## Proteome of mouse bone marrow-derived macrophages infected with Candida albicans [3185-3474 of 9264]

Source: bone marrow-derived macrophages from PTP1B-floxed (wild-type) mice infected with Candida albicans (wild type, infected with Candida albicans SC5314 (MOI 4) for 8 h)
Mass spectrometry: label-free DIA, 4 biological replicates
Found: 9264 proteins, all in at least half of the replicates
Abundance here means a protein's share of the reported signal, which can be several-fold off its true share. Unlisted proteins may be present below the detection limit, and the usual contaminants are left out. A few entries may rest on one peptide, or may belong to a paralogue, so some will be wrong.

3185. Pyrroline-5-carboxylate reductase 3 (Pycr3) from Mus musculus	24 ppm
3186. Translation initiation factor eIF2B subunit alpha (Eif2b1) from Mus musculus	24 ppm
3187. ER membrane protein complex subunit 8 (Emc8) from Mus musculus	24 ppm
3188. Charged multivesicular body protein 5 (Chmp5) from Mus musculus	24 ppm
3189. WD repeat and FYVE domain-containing protein 1 (Wdfy1) from Mus musculus	24 ppm
3190. Disintegrin and metalloproteinase domain-containing protein 9 (Adam9) from Mus musculus	24 ppm
3191. Actin-related protein 2/3 complex subunit (ARC40) from Candida albicans	24 ppm
3192. Ras association domain-containing protein 4 (Rassf4) from Mus musculus	24 ppm
3193. Ubiquinone biosynthesis monooxygenase COQ6, mitochondrial (COQ6) from Candida albicans	24 ppm
3194. Hgt12p (HGT12) from Candida albicans	24 ppm
3195. Ribonucleoside-diphosphate reductase subunit M2 (Rrm2) from Mus musculus	24 ppm
3196. Metaxin-1 (Mtx1) from Mus musculus	24 ppm
3197. PRA1 family protein (orf19.6264.3) from Candida albicans	24 ppm
3198. Mitochondrial 54S ribosomal protein YmL35 (orf19.8482) from Candida albicans	24 ppm
3199. 2-aminoethanethiol dioxygenase (Ado) from Mus musculus	24 ppm
3200. WW domain-binding protein 2 (Wbp2) from Mus musculus	24 ppm
3201. Mucosa-associated lymphoid tissue lymphoma translocation protein 1 homolog (Malt1) from Mus musculus	24 ppm
3202. Trafficking protein particle complex subunit 4 (Trappc4) from Mus musculus	24 ppm
3203. GRB10-interacting GYF protein 2 (Gigyf2) from Mus musculus	24 ppm
3204. P-type Na(+) transporter (ENA21) from Candida albicans	24 ppm
3205. Uncharacterized protein (AIP5) from Candida albicans	24 ppm
3206. WD repeat-containing protein 37 (Wdr37) from Mus musculus	24 ppm
3207. Protein FAM98B (Fam98b) from Mus musculus	24 ppm
3208. 1-phosphatidylinositol 3-phosphate 5-kinase (Pikfyve) from Mus musculus	24 ppm
3209. Mitochondrial inner membrane m-AAA protease component AFG3L2 (Afg3l2) from Mus musculus	24 ppm
3210. NEDD4-like E3 ubiquitin-protein ligase WWP1 (Wwp1) from Mus musculus	24 ppm
3211. Fumarate reductase (OSM2) from Candida albicans	24 ppm
3212. NADH dehydrogenase [ubiquinone] 1 alpha subcomplex subunit 7 (Ndufa7) from Mus musculus	24 ppm
3213. Complement component receptor 1-like protein (Cr1l) from Mus musculus	24 ppm
3214. Endothelial differentiation-related factor 1 (Edf1) from Mus musculus	24 ppm
3215. Polysaccharide biosynthesis domain-containing protein (orf19.7322) from Candida albicans	24 ppm
3216. E3 ubiquitin-protein ligase UBR2 (Ubr2) from Mus musculus	24 ppm
3217. Chitin biosynthesis protein CHS5 (CHS5) from Candida albicans	24 ppm
3218. mRNA-binding protein (orf19.7011) from Candida albicans	24 ppm
3219. Stromal interaction molecule 1 (Stim1) from Mus musculus	24 ppm
3220. Quinone oxidoreductase-like protein 1 (Cryzl1) from Mus musculus	24 ppm
3221. dolichyl-diphosphooligosaccharide--protein glycotransferase (STT3) from Candida albicans	24 ppm
3222. Eukaryotic translation elongation factor 1 epsilon-1 (Eef1e1) from Mus musculus	24 ppm
3223. Disintegrin and metalloproteinase domain-containing protein 15 (Adam15) from Mus musculus	24 ppm
3224. Disks large-associated protein 4 (Dlgap4) from Mus musculus	24 ppm
3225. Proteasome regulatory particle lid subunit (RPN13) from Candida albicans	24 ppm
3226. Glycerol-1-phosphatase (RHR2) from Candida albicans	24 ppm
3227. COMM domain-containing protein 5 (Commd5) from Mus musculus	24 ppm
3228. Interferon-gamma-inducible GTPase 10 (Gm12250) from Mus musculus	24 ppm
3229. Rho-GTPase-activating protein RGD2 (orf19.730) from Candida albicans	23 ppm
3230. Transport and Golgi organization protein 1 homolog (Mia3) from Mus musculus	23 ppm
3231. Rab family GTPase (VPS21) from Candida albicans	23 ppm
3232. Proline-, glutamic acid- and leucine-rich protein 1 (Pelp1) from Mus musculus	23 ppm
3233. Serine/threonine-protein kinase VRK2 (Vrk2) from Mus musculus	23 ppm
3234. Dual specificity mitogen-activated protein kinase kinase 4 (Map2k4) from Mus musculus	23 ppm
3235. Cell division control protein 42 homolog (CDC42) from Candida albicans	23 ppm
3236. 17-beta-hydroxysteroid dehydrogenase-like protein (orf19.7214) from Candida albicans	23 ppm
3237. ATP synthase F(0) complex subunit k, mitochondrial (Atp5mk) from Mus musculus	23 ppm
3238. Copine-1 (Cpne1) from Mus musculus	23 ppm
3239. Anthrax toxin receptor 2 (Antxr2) from Mus musculus	23 ppm
3240. Protein-lysine N-methyltransferase EFM5 (EFM5) from Candida albicans	23 ppm
3241. C3a anaphylatoxin chemotactic receptor (C3ar1) from Mus musculus	23 ppm
3242. Uracil phosphoribosyltransferase (FUR1) from Candida albicans	23 ppm
3243. Signal transducing adapter molecule 2 (Stam2) from Mus musculus	23 ppm
3244. Myotrophin (Mtpn) from Mus musculus	23 ppm
3245. Pleiotropic regulator 1 (Plrg1) from Mus musculus	23 ppm
3246. Cullin-associated NEDD8-dissociated protein 1 (TIP120) from Candida albicans	23 ppm
3247. Ufm1-specific protease 2 (Ufsp2) from Mus musculus	23 ppm
3248. Huntingtin-interacting protein K (Hypk) from Mus musculus	23 ppm
3249. Rho-associated protein kinase 1 (Rock1) from Mus musculus	23 ppm
3250. Oxidative DNA demethylase (OFD1) from Candida albicans	23 ppm
3251. DISP complex protein LRCH3 (Lrch3) from Mus musculus	23 ppm
3252. Q3V0Bms1-type G domain-containing protein (Bms1) from Mus musculus	23 ppm
3253. Putative hydrolase (NIT3) from Candida albicans	23 ppm
3254. Oligoribonuclease, mitochondrial (Rexo2) from Mus musculus	23 ppm
3255. SCY1-like protein 2 (Scyl2) from Mus musculus	23 ppm
3256. Translocation protein SEC62 (Sec62) from Mus musculus	23 ppm
3257. Nicotinate-nucleotide pyrophosphorylase [carboxylating] (orf19.12521) from Candida albicans	23 ppm
3258. Anthranilate phosphoribosyltransferase (TRP4) from Candida albicans	23 ppm
3259. CTP synthase 1 (Ctps1) from Mus musculus	23 ppm
3260. Protein-arginine omega-N methyltransferase (HMT1) from Candida albicans	23 ppm
3261. Kinesin-like protein KIF2A (Kif2a) from Mus musculus	23 ppm
3262. Oxysterol-binding protein (orf19.14172) from Candida albicans	23 ppm
3263. CCR4-NOT core subunit (CDC39) from Candida albicans	23 ppm
3264. Tyrosine-protein kinase JAK1 (Jak1) from Mus musculus	23 ppm
3265. Histone acetyltransferase type B catalytic subunit (Hat1) from Mus musculus	23 ppm
3266. 5'-3' exoribonuclease 1 (KEM1) from Candida albicans	23 ppm
3267. Chaperone Ric-8A (Ric8a) from Mus musculus	23 ppm
3268. Ribose-phosphate pyrophosphokinase 2 (Prps2) from Mus musculus	23 ppm
3269. Low affinity immunoglobulin gamma Fc region receptor II (Fcgr2) from Mus musculus	23 ppm
3270. Peptidyl-prolyl cis-trans isomerase NIMA-interacting 4 (Pin4) from Mus musculus	23 ppm
3271. V-type proton ATPase subunit a (VPH1) from Candida albicans	23 ppm
3272. alanine transaminase (ALT1) from Candida albicans	23 ppm
3273. ER membrane protein complex subunit 2 (Emc2) from Mus musculus	23 ppm
3274. Symplekin (Sympk) from Mus musculus	23 ppm
3275. Sugar phosphate phosphatase (HRT2) from Candida albicans	23 ppm
3276. Gcf1p (GCF1) from Candida albicans	23 ppm
3277. Transcription factor BTF3 homolog 4 (Btf3l4) from Mus musculus	23 ppm
3278. Zinc finger ZZ-type and EF-hand domain-containing protein 1 (Zzef1) from Mus musculus	23 ppm
3279. Cytoplasmic FMR1-interacting protein 2 (Cyfip2) from Mus musculus	23 ppm
3280. ER membrane protein complex subunit 3 (Emc3) from Mus musculus	23 ppm
3281. Small heat shock protein 21 (HSP21) from Candida albicans	23 ppm
3282. RNA-binding protein 12 (Rbm12) from Mus musculus	23 ppm
3283. Conserved oligomeric Golgi complex subunit 7 (Cog7) from Mus musculus	23 ppm
3284. Large ribosomal subunit protein uL29m (MRPL4) from Candida albicans	23 ppm
3285. Prn4p (PRN4) from Candida albicans	23 ppm
3286. Aspartyl aminopeptidase (orf19.9871) from Candida albicans	23 ppm
3287. Nucleoporin (orf19.6665) from Candida albicans	23 ppm
3288. Serine/threonine-protein phosphatase 4 regulatory subunit 2 (Ppp4r2) from Mus musculus	23 ppm
3289. Glutathione synthetase (Gss) from Mus musculus	23 ppm
3290. Pinin (Pnn) from Mus musculus	23 ppm
3291. Microtubule-associated protein RP/EB family member 2 (Mapre2) from Mus musculus	23 ppm
3292. Proteasome regulatory particle lid subunit (RPN9) from Candida albicans	23 ppm
3293. proteasome endopeptidase complex (PRE3) from Candida albicans	23 ppm
3294. Outer mitochondrial transmembrane helix translocase (Atad1) from Mus musculus	23 ppm
3295. Endoplasmic reticulum membrane protein complex subunit 7 (Emc7) from Mus musculus	23 ppm
3296. Hsp90 cochaperone (SBA1) from Candida albicans	23 ppm
3297. Polyadenylate-binding protein 2 (Pabpn1) from Mus musculus	23 ppm
3298. Lysosomal dipeptide transporter MFSD1 (Mfsd1) from Mus musculus	22 ppm
3299. Genetic interactor of prohibitins 3, mitochondrial (orf19.10434) from Candida albicans	22 ppm
3300. E3 ubiquitin-protein ligase CHIP (Stub1) from Mus musculus	22 ppm
3301. Squalene synthase ERG9 (ERG9) from Candida albicans	22 ppm
3302. Glutamate decarboxylase (orf19.12848) from Candida albicans	22 ppm
3303. Serine/threonine-protein kinase VRK1 (Vrk1) from Mus musculus	22 ppm
3304. Mitochondrial 37S ribosomal protein MRPS35 (orf19.11043) from Candida albicans	22 ppm
3305. Serine/threonine-protein phosphatase 4 catalytic subunit (Ppp4c) from Mus musculus	22 ppm
3306. Uncharacterized protein KIAA0930 homolog (Q3UE31) from Mus musculus	22 ppm
3307. Exopolyphosphatase PRUNE1 (Prune1) from Mus musculus	22 ppm
3308. Phosphatidylcholine transfer protein (Pctp) from Mus musculus	22 ppm
3309. Mevalonate kinase (ERG12) from Candida albicans	22 ppm
3310. Creatine kinase U-type, mitochondrial (Ckmt1/Ckmt2) from Mus musculus	22 ppm
3311. Filamin-binding LIM protein 1 (Fblim1) from Mus musculus	22 ppm
3312. Golgi to ER traffic protein 4 (orf19.11703) from Candida albicans	22 ppm
3313. Protein farnesyltransferase/geranylgeranyltransferase type-1 subunit alpha (Fnta) from Mus musculus	22 ppm
3314. Oxysterol-binding protein related protein (orf19.12561) from Candida albicans	22 ppm
3315. Bifunctional coenzyme A synthase (Coasy) from Mus musculus	22 ppm
3316. Vacuolar ATPase assembly integral membrane protein Vma21 (Vma21) from Mus musculus	22 ppm
3317. mRNA cap guanine-N(7) methyltransferase (Rnmt) from Mus musculus	22 ppm
3318. Protein RRP5 homolog (Pdcd11) from Mus musculus	22 ppm
3319. Protein transport protein Sec16A (Sec16a) from Mus musculus	22 ppm
3320. Inactive hydroxysteroid dehydrogenase-like protein 1 (Hsdl1) from Mus musculus	22 ppm
3321. Mitochondrial carnitine/acylcarnitine carrier protein (Slc25a20) from Mus musculus	22 ppm
3322. Ras-related GTP-binding protein A (Rraga) from Mus musculus	22 ppm
3323. Sphingosine kinase 2 (Sphk2) from Mus musculus	22 ppm
3324. Cleavage and polyadenylation specificity factor subunit 1 (Cpsf1) from Mus musculus	22 ppm
3325. Heparanase (Hpse) from Mus musculus	22 ppm
3326. Crd2p (CRD2) from Candida albicans	22 ppm
3327. Probable cytosolic iron-sulfur protein assembly protein CIAO1 (Ciao1) from Mus musculus	22 ppm
3328. Rho family GTPase (RHO3) from Candida albicans	22 ppm
3329. Monocarboxylate transporter 4 (Slc16a3) from Mus musculus	22 ppm
3330. U4/U6 small nuclear ribonucleoprotein Prp3 (Prpf3) from Mus musculus	22 ppm
3331. FAS-associated factor 1 (Faf1) from Mus musculus	22 ppm
3332. Latexin (Lxn) from Mus musculus	22 ppm
3333. Melanoma inhibitory activity protein 2 (Mia2) from Mus musculus	22 ppm
3334. Uncharacterized protein FLJ45252 homolog (Q6PIU9) from Mus musculus	22 ppm
3335. SH2/SH3 adapter protein Nck1 (Nck1) from Mus musculus	22 ppm
3336. U5 small nuclear ribonucleoprotein 40 kDa protein (Snrnp40) from Mus musculus	22 ppm
3337. Perilipin-2 (Plin2) from Mus musculus	22 ppm
3338. Deoxyuridine 5'-triphosphate nucleotidohydrolase (DUT1) from Candida albicans	22 ppm
3339. Ceramide very long chain fatty acid hydroxylase (SCS7) from Candida albicans	22 ppm
3340. Clathrin light chain B (Cltb) from Mus musculus	22 ppm
3341. Elongation factor-like GTPase 1 (Efl1) from Mus musculus	22 ppm
3342. Putative Xaa-Pro dipeptidase (orf19.7263) from Candida albicans	22 ppm
3343. Ribonuclease H (orf19.13057) from Candida albicans	22 ppm
3344. 5-aminolevulinate synthase, mitochondrial (HEM1) from Candida albicans	22 ppm
3345. Ubiquitin carboxyl-terminal hydrolase 19 (Usp19) from Mus musculus	22 ppm
3346. Uncharacterized protein (ARP7) from Candida albicans	22 ppm
3347. TBC1 domain family member 9B (Tbc1d9b) from Mus musculus	22 ppm
3348. E3 ubiquitin-protein ligase listerin (Ltn1) from Mus musculus	22 ppm
3349. Calcium uniporter protein, mitochondrial (Mcu) from Mus musculus	22 ppm
3350. Methionine aminopeptidase 2 (MAP2) from Candida albicans	22 ppm
3351. Endoplasmic reticulum vesicle protein 25 (ERV25) from Candida albicans	22 ppm
3352. Protein XRP2 (Rp2) from Mus musculus	22 ppm
3353. Calcineurin subunit B type 1 (Ppp3r1) from Mus musculus	22 ppm
3354. Thioredoxin (orf19.10829) from Candida albicans	22 ppm
3355. Protein FAM91A1 (Fam91a1) from Mus musculus	22 ppm
3356. ATP-dependent RNA helicase (NAM7) from Candida albicans	22 ppm
3357. H-2 class II histocompatibility antigen gamma chain (Cd74) from Mus musculus	22 ppm
3358. Protein phosphatase regulator (SHP1) from Candida albicans	22 ppm
3359. ER oxidoreductin (ERO1) from Candida albicans	22 ppm
3360. Guanine nucleotide-binding protein subunit alpha (GPA2) from Candida albicans	22 ppm
3361. Dolichyl-diphosphooligosaccharide--protein glycosyltransferase subunit MAGT1 (Magt1) from Mus musculus	22 ppm
3362. Deaminated glutathione amidase (Nit1) from Mus musculus	22 ppm
3363. SWI/SNF-related matrix-associated actin-dependent regulator of chromatin subfamily D member 2 (Smarcd2) from Mus musculus	22 ppm
3364. Peptidyl-tRNA hydrolase 2, mitochondrial (Ptrh2) from Mus musculus	22 ppm
3365. Methylthioribulose-1-phosphate dehydratase (Apip) from Mus musculus	22 ppm
3366. Oligosaccharyltransferase complex subunit OSTC (Ostc) from Mus musculus	22 ppm
3367. Protein NipSnap homolog 2 (Nipsnap2) from Mus musculus	22 ppm
3368. 5'-AMP-activated protein kinase subunit gamma-1 (Prkag1) from Mus musculus	22 ppm
3369. 37S ribosomal protein S24, mitochondrial (orf19.10540) from Candida albicans	22 ppm
3370. Doa1p (DOA1) from Candida albicans	21 ppm
3371. Striatin-4 (Strn4) from Mus musculus	21 ppm
3372. COP9 signalosome complex subunit 8 (Cops8) from Mus musculus	21 ppm
3373. Outer spore wall assembly protein SHE10 (orf19.8264) from Candida albicans	21 ppm
3374. Very-long-chain (3R)-3-hydroxyacyl-CoA dehydratase 3 (Hacd3) from Mus musculus	21 ppm
3375. RRM domain-containing protein (orf19.7097) from Candida albicans	21 ppm
3376. Ankyrin repeat domain-containing protein 13A (Ankrd13a) from Mus musculus	21 ppm
3377. Mlp1p (MLP1) from Candida albicans	21 ppm
3378. Ethanolamine-phosphate cytidylyltransferase (Pcyt2) from Mus musculus	21 ppm
3379. 2,4-dienoyl-CoA reductase [(3E)-enoyl-CoA-producing] (orf19.11168) from Candida albicans	21 ppm
3380. Signal peptidase complex subunit 1 (Spcs1) from Mus musculus	21 ppm
3381. Slr1p (SLR1) from Candida albicans	21 ppm
3382. Ethylmalonyl-CoA decarboxylase (Echdc1) from Mus musculus	21 ppm
3383. Mitochondrial 54S ribosomal protein YmL27 (MRPL27) from Candida albicans	21 ppm
3384. PHD finger-like domain-containing protein 5A (Phf5a) from Mus musculus	21 ppm
3385. ATP synthase subunit delta, mitochondrial (ATP16) from Candida albicans	21 ppm
3386. Delta-1-pyrroline-5-carboxylate dehydrogenase, mitochondrial (Aldh4a1) from Mus musculus	21 ppm
3387. Transcriptional regulator (SIN3) from Candida albicans	21 ppm
3388. ubiquitinyl hydrolase 1 (orf19.9344) from Candida albicans	21 ppm
3389. Vid27p (VID27) from Candida albicans	21 ppm
3390. Chloride channel CLIC-like protein 1 (Clcc1) from Mus musculus	21 ppm
3391. Zinc finger CCHC domain-containing protein 8 (Zcchc8) from Mus musculus	21 ppm
3392. Putative helicase MOV-10 (Mov10) from Mus musculus	21 ppm
3393. Catabolic 3-dehydroquinase (DQD1) from Candida albicans	21 ppm
3394. DnaJ homolog subfamily B member 1 (Dnajb1) from Mus musculus	21 ppm
3395. Ubiquitin-fold modifier-conjugating enzyme 1 (Ufc1) from Mus musculus	21 ppm
3396. Nuclear pore complex protein Nup54 (Nup54) from Mus musculus	21 ppm
3397. Acylglycerol lipase (orf19.12328) from Candida albicans	21 ppm
3398. Enolase-phosphatase E1 (Enoph1) from Mus musculus	21 ppm
3399. Electron transfer flavoprotein-ubiquinone oxidoreductase (orf19.10685) from Candida albicans	21 ppm
3400. Striatin-interacting protein 1 (Strip1) from Mus musculus	21 ppm
3401. Inosine triphosphate pyrophosphatase (HAM1) from Candida albicans	21 ppm
3402. NAD kinase (Nadk) from Mus musculus	21 ppm
3403. UBX domain-containing protein 4 (Ubxn4) from Mus musculus	21 ppm
3404. Lipase maturation factor 2 (Lmf2) from Mus musculus	21 ppm
3405. Pre-mRNA-splicing factor SPF27 (Bcas2) from Mus musculus	21 ppm
3406. MORC family CW-type zinc finger protein 3 (Morc3) from Mus musculus	21 ppm
3407. Ayr2p (AYR2) from Candida albicans	21 ppm
3408. ADP-sugar pyrophosphatase (Nudt5) from Mus musculus	21 ppm
3409. Protein unc-45 homolog A (Unc45a) from Mus musculus	21 ppm
3410. RRP12-like protein (Rrp12) from Mus musculus	21 ppm
3411. Nuclear receptor-binding protein (Nrbp1) from Mus musculus	21 ppm
3412. Solute carrier family 2, facilitated glucose transporter member 6 (Slc2a6) from Mus musculus	21 ppm
3413. Cysteine desulfurase (Nfs1) from Mus musculus	21 ppm
3414. Mitochondrial thiamine pyrophosphate carrier 1 (YHM2) from Candida albicans	21 ppm
3415. Transcription elongation factor SPT5 (SPT5) from Candida albicans	21 ppm
3416. Tight junction protein 2 (Tjp2) from Mus musculus	21 ppm
3417. Macrophage metalloelastase (Mmp12) from Mus musculus	21 ppm
3418. Uncharacterized protein (orf19.12591) from Candida albicans	21 ppm
3419. Mitochondrial 54S ribosomal protein YmL10/YmL18 (MRPL10) from Candida albicans	21 ppm
3420. Armadillo repeat-containing protein 8 (Armc8) from Mus musculus	21 ppm
3421. Conserved oligomeric Golgi complex subunit 5 (Cog5) from Mus musculus	21 ppm
3422. Ran guanyl-nucleotide exchange factor (orf19.12651) from Candida albicans	21 ppm
3423. Xaa-Pro aminopeptidase (orf19.9642) from Candida albicans	21 ppm
3424. Mitogen-activated protein kinase 9 (Mapk9) from Mus musculus	21 ppm
3425. Uridine-cytidine kinase-like 1 (Uckl1) from Mus musculus	21 ppm
3426. Glycogen phosphorylase, muscle form (Pygm) from Mus musculus	21 ppm
3427. Signal recognition particle subunit SRP72 (orf19.12962) from Candida albicans	21 ppm
3428. Crh-like protein CRH11 (CRH11) from Candida albicans	21 ppm
3429. Superkiller complex protein 2 (Skic2) from Mus musculus	21 ppm
3430. Enhancer of rudimentary homolog (Erh) from Mus musculus	21 ppm
3431. Alpha-adducin (Add1) from Mus musculus	21 ppm
3432. Bifunctional polynucleotide phosphatase/kinase (Pnkp) from Mus musculus	21 ppm
3433. NHL repeat-containing protein 3 (Nhlrc3) from Mus musculus	21 ppm
3434. ATP synthase peripheral stalk subunit F6, mitochondrial (Atp5pf) from Mus musculus	21 ppm
3435. Conserved oligomeric Golgi complex subunit 3 (Cog3) from Mus musculus	21 ppm
3436. 4-aminobutyrate aminotransferase (UGA1) from Candida albicans	21 ppm
3437. Regulator of cytoskeleton and endocytosis RVS167 (RVS167) from Candida albicans	21 ppm
3438. Mitochondrial import inner membrane translocase subunit Tim29 (Timm29) from Mus musculus	21 ppm
3439. Cytochrome c oxidase subunit 5A, mitochondrial (Cox5a) from Mus musculus	21 ppm
3440. Protein transport protein Sec61 subunit gamma (Sec61g) from Mus musculus	20 ppm
3441. Trafficking protein particle complex subunit 5 (Trappc5) from Mus musculus	20 ppm
3442. E3 ubiquitin-protein ligase HECTD3 (Hectd3) from Mus musculus	20 ppm
3443. Peroxiredoxin-like 2A (Prxl2a) from Mus musculus	20 ppm
3444. Ist2p (IST2) from Candida albicans	20 ppm
3445. Golgi to ER traffic protein 4 homolog (Get4) from Mus musculus	20 ppm
3446. Mannosyl-oligosaccharide 1,2-alpha-mannosidase IA (Man1a1) from Mus musculus	20 ppm
3447. Oxysterol-binding protein related protein (OSH3) from Candida albicans	20 ppm
3448. low-specificity L-threonine aldolase (GLY1) from Candida albicans	20 ppm
3449. Conserved oligomeric Golgi complex subunit 4 (Cog4) from Mus musculus	20 ppm
3450. Histone deacetylase complex subunit SAP18 (Sap18) from Mus musculus	20 ppm
3451. Secreted beta-glucosidase SUN41 (SUN41) from Candida albicans	20 ppm
3452. Endoplasmic reticulum junction formation protein lunapark (Lnpk) from Mus musculus	20 ppm
3453. Hsp70 nucleotide exchange factor FES1 (FES1) from Candida albicans	20 ppm
3454. 60S ribosomal export protein NMD3 (NMD3) from Candida albicans	20 ppm
3455. Sphingolipid delta(4)-desaturase DES1 (Degs1) from Mus musculus	20 ppm
3456. Magnesium-dependent phosphatase 1 (Mdp1) from Mus musculus	20 ppm
3457. Double-strand break repair protein MRE11 (Mre11) from Mus musculus	20 ppm
3458. N(4)-(beta-N-acetylglucosaminyl)-L-asparaginase (Aga) from Mus musculus	20 ppm
3459. Mitochondrial 54S ribosomal protein YmL8 (MRPL8) from Candida albicans	20 ppm
3460. DNA replication licensing factor MCM7 (CDC47) from Candida albicans	20 ppm
3461. Protoporphyrinogen oxidase (Ppox) from Mus musculus	20 ppm
3462. Prefoldin subunit 5 (Pfdn5) from Mus musculus	20 ppm
3463. Zinc finger RNA-binding protein (Zfr) from Mus musculus	20 ppm
3464. U2 small nuclear ribonucleoprotein B'' (Snrpb2) from Mus musculus	20 ppm
3465. Anion exchange protein 2 (Slc4a2) from Mus musculus	20 ppm
3466. Transcription factor NDT80 (NDT80) from Candida albicans	20 ppm
3467. PH and SEC7 domain-containing protein 4 (Psd4) from Mus musculus	20 ppm
3468. Prefoldin subunit 6 (Pfdn6) from Mus musculus	20 ppm
3469. Peptidyl-prolyl cis-trans isomerase H (Ppih) from Mus musculus	20 ppm
3470. Long-chain fatty acid transport protein 1 (Slc27a1) from Mus musculus	20 ppm
3471. DnaJ homolog subfamily B member 6 (Dnajb6) from Mus musculus	20 ppm
3472. Mitochondrial 54S ribosomal protein YmL17/YmL30 (orf19.8217) from Candida albicans	20 ppm
3473. Importin N-terminal domain-containing protein (orf19.13256) from Candida albicans	20 ppm
3474. G-protein-signaling modulator 3 (Gpsm3) from Mus musculus	20 ppm